TG 14:0_17:1_18:1

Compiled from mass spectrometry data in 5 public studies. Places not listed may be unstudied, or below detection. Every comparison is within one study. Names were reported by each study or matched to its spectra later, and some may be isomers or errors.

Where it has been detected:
* blood plasma (Homo sapiens) — 1 study
* MIA PaCa-2 cells (Homo sapiens) — 1 study
* PANC-1 cells (Homo sapiens) — 1 study
* white adipose tissue (Homo sapiens) — 1 study
* CD8+ T cells (Mus musculus) — 1 study
* mPDAC1 cells (Mus musculus) — 1 study
* pancreatic cancer cells (Mus musculus) — 1 study

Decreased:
* lipid-depleted vs lipid-replete serum, in RPMI, in KrasG12D; Trp53-null mouse pancreatic ductal adenocarcinoma cells (mPDAC1) cultured in RPMI-1640: 1.9-fold (n=3)
* lipid-depleted vs lipid-replete serum, in TIFM, in KrasG12D; Trp53-null mouse pancreatic ductal adenocarcinoma cells (mPDAC1) cultured in TIFM: 3.9-fold (n=3)
* lipid-depleted vs lipid-replete serum, in TIFM + arginine, in KrasG12D; Trp53-null mouse pancreatic ductal adenocarcinoma cells (mPDAC1) cultured in TIFM supplemented with 1.149 mM arginine: 1.8-fold (n=3)